## Cer 18:1;O2/14:0

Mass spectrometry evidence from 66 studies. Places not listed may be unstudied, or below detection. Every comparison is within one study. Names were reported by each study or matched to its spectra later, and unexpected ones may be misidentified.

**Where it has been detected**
blood plasma (Homo sapiens)  8 studies
liver (Mus musculus)  4 studies
feces (Homo sapiens)  3 studies
blood plasma (Mus musculus)  3 studies
blood serum (Homo sapiens)  2 studies
Th17 cells (Homo sapiens)  2 studies
A549 cells (Homo sapiens)  2 studies
MIA PaCa-2 cells (Homo sapiens)  2 studies
lung (Mus musculus)  2 studies
cultured cells (Trypanosoma brucei brucei)  2 studies
17CM98 cells (Canis lupus familiaris)  1 study
Abram cells (Canis lupus familiaris)  1 study
Angus cells (Canis lupus familiaris)  1 study
Bliley cells (Canis lupus familiaris)  1 study
C2 cells (Canis lupus familiaris)  1 study
CML6M cells (Canis lupus familiaris)  1 study
CMT12 cells (Canis lupus familiaris)  1 study
CMT27 cells (Canis lupus familiaris)  1 study
CTAC cells (Canis lupus familiaris)  1 study
D17 cells (Canis lupus familiaris)  1 study
DH82 cells (Canis lupus familiaris)  1 study
Gracie cells (Canis lupus familiaris)  1 study
HMPOS cells (Canis lupus familiaris)  1 study
Moresco cells (Canis lupus familiaris)  1 study
Nike cells (Canis lupus familiaris)  1 study
OS24 cells (Canis lupus familiaris)  1 study
OSA8 cells (Canis lupus familiaris)  1 study
PARKS cells (Canis lupus familiaris)  1 study
SB cells (Canis lupus familiaris)  1 study
STSA-1 cells (Canis lupus familiaris)  1 study
Tyler1 cells (Canis lupus familiaris)  1 study
Tyler2 cells (Canis lupus familiaris)  1 study
Yamane cells (Canis lupus familiaris)  1 study
head (Drosophila melanogaster)  1 study
HEK293 cells (Homo sapiens)  1 study
Huh7 cells (Homo sapiens)  1 study
lung fibroblasts (Homo sapiens)  1 study
liver (Homo sapiens)  1 study
urine (Homo sapiens)  1 study
dermal fibroblasts (Homo sapiens)  1 study
breast milk (Homo sapiens)  1 study
melanoma xenograft tumor (Homo sapiens with Mus musculus)  1 study
esophagus (Homo sapiens)  1 study
CHLA-122 cells (Homo sapiens)  1 study
CHLA-15 cells (Homo sapiens)  1 study
Jurkat cells (Homo sapiens)  1 study
activated T cell blasts (Homo sapiens)  1 study
A549 cells (Homo sapiens with Rickettsia parkeri)  1 study
HCT116 spheroids (Homo sapiens)  1 study
HT-29 spheroids (Homo sapiens)  1 study
U2OS cells (Homo sapiens)  1 study
MCF-7 cells (Homo sapiens)  1 study
T-47D cells (Homo sapiens)  1 study
T3M4 cells (Homo sapiens)  1 study
PANC-1 cells (Homo sapiens)  1 study
RCC4 cells (Homo sapiens)  1 study
HT-1080 cells (Homo sapiens)  1 study
brain (Mesocricetus auratus)  1 study
C2C12 cells (Mus musculus)  1 study
adrenal gland (Mus musculus)  1 study
feces (Mus musculus)  1 study
small intestine (Mus musculus)  1 study
testis (Mus musculus)  1 study
skeletal muscle (Mus musculus)  1 study
brown adipose tissue (Mus musculus)  1 study
white adipose tissue (Mus musculus)  1 study
spinal cord (Mus musculus)  1 study
heart (Mus musculus)  1 study
cecum (Mus musculus)  1 study
cecum (Mus musculus with Bacteroides thetaiotaomicron)  1 study
bone marrow-derived macrophages (Mus musculus)  1 study
liver tumor (Mus musculus)  1 study
ear skin (Mus musculus)  1 study
lung (Mus musculus with Mycobacterium tuberculosis)  1 study
inguinal adipose tissue (Mus musculus)  1 study
perigonadal adipose tissue (Mus musculus)  1 study
paw skin (Mus musculus)  1 study
retina (Mus musculus)  1 study
choroid/RPE (Mus musculus)  1 study
cerebral cortex (Mus musculus)  1 study
CD4+ T cells (Mus musculus)  1 study
white adipose tissue (Myotis lucifugus)  1 study
feces (microbial community with Homo sapiens)  1 study

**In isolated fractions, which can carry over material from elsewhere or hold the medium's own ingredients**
corpus luteum, lipid droplets (Bos taurus)  1 study
adipocytes, culture medium (Homo sapiens)  1 study
adipocyte and ovarian cancer co-culture, culture medium (Homo sapiens)  1 study
SH-SY5Y cells, endolysosomes (Homo sapiens)  1 study
U2OS cells, mitochondria (Homo sapiens)  1 study
U2OS cells, SMA-solubilized mitochondrial membranes (Homo sapiens)  1 study
spinal cord, myelin (Mus musculus)  1 study
kidney cortex, mitochondria (Rattus norvegicus)  1 study

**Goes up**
adipose tissue of wild-caught male Mozambique tilapia from Loskop Dam; pansteatitis vs healthy, in males: 3.2× (n=9)
plasma of female mice with experimental autoimmune encephalomyelitis; lauric acid-rich diet vs normal chow, both with vehicle: 14× (n=9)
bone marrow-derived macrophages from male C57BL/6J mice; TLR9 ligand (48 h) vs untreated: quantified only in TLR9 (n=4)
bone marrow-derived macrophages from male C57BL/6J mice; TLR4 ligand (48 h) vs no ligand, both preloaded with acetylated LDL: 1.8× (n=4)
bone marrow-derived macrophages from male C57BL/6J mice; TLR7 ligand (48 h) vs no ligand, both preloaded with acetylated LDL: 1.9× (n=4)
bone marrow-derived macrophages differentiated in culture from C57BL/6J mice; TLR2 ligand (24 h) vs untreated: 2× (n=4)
bone marrow-derived macrophages differentiated in culture from C57BL/6J mice; TLR3 ligand (24 h) vs untreated: 1.9× (n=4)
bone marrow-derived macrophages differentiated in culture from C57BL/6J mice; TLR4 ligand (24 h) vs untreated: 2.1× (n=4)
bone marrow-derived macrophages differentiated in culture from C57BL/6J mice; TLR7 ligand (24 h) vs untreated: 2.5× (n=4); this study has 5 more such comparisons
bone marrow-derived macrophages from C57BL/6J mice; TLR2 ligand (48 h) vs untreated: 1.9× (n=4)
bone marrow-derived macrophages from C57BL/6J mice; TLR3 ligand (48 h) vs untreated: 1.5× (n=4)
bone marrow-derived macrophages from C57BL/6J mice; TLR4 ligand (48 h) vs untreated: 1.7× (n=4)
bone marrow-derived macrophages from C57BL/6J mice; TLR7 ligand (48 h) vs untreated: 2.5× (n=4); this study has 2 more such comparisons
bone marrow-derived macrophages from C57BL/6J mice, IFNAR knockout; interferon-gamma vs untreated, in IFNAR knockout cells: 1.8× (n=4)
bone marrow-derived macrophages from C57BL/6J mice, IFNAR knockout; TLR4 ligand vs untreated, in IFNAR knockout cells: 2.1× (n=4)
bone marrow-derived macrophages from C57BL/6J mice, IFNAR knockout; TLR4 ligand plus interferon-gamma vs untreated, in IFNAR knockout cells: 8.2× (n=4)
breast milk of lactating women; 3 months after delivery vs at delivery: 1.6× (n=44)
cultured bloodstream-form Trypanosoma brucei brucei strain 427 cells; MMV688958 (0.5 µM, 5 h) vs DMSO: 1.7× (n=4)
patient-derived dedifferentiated liposarcoma cell lines; atorvastatin (72 h) vs untreated: 1.7× (n=18)
ear skin of mice at 10 weeks of age; Spade vs wild type at 10 weeks: 2.4× (n=3)
human HCT 116 colorectal cancer spheroids; cerulenin (IC50, 48 h) vs control: 1.9× (n=5)
liver of adult male mice; chronic 10% CCl4 vs olive oil control: 2.4× (n=6)
lung of adult female BALB/c mice; 12 weeks after Mycobacterium tuberculosis infection vs uninfected: 1.5× (n=5)

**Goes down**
human dermal fibroblasts; GOLPH3 overexpression vs untreated: 1.6× (n=3)
feces of infants and young children; age 24 months vs birth: 3.6× (n=40)
liver of male humanized PPARa mice; PFOA vs vehicle: 1.5× (n=5)

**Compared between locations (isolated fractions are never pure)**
Mus musculus; brown vs white adipose tissue: 1.7× higher (n=5)